# Sus scrofa MCFD2, multiple coagulation factor deficiency 2

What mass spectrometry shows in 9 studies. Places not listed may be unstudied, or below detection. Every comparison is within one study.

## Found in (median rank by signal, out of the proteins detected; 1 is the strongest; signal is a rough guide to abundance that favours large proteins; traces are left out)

* pancreas: rank 690 of 6900 (1 study)
* liver: rank 1500 of 5600 (1 study)
* anterior pituitary cells: rank 1700 of 6400 (1 study)
* fermented sausage (Sus scrofa with Lactococcus lactis): rank 1000 of 1900 (1 study)
* heart left ventricle: rank 1400 of 3500 (1 study)
* endometrium: rank 1800 of 5100 (1 study)
* left atrium: rank 2200 of 5200 (1 study)
* left ventricle: rank 2200 of 5000 (1 study)
* right ventricle: rank 2200 of 5000 (1 study)
* pancreatic ductal organoids: rank 2900 of 8300 (1 study)
* right atrium: rank 2600 of 5200 (1 study)
* longissimus dorsi muscle: rank 3500 of 5100 (1 study)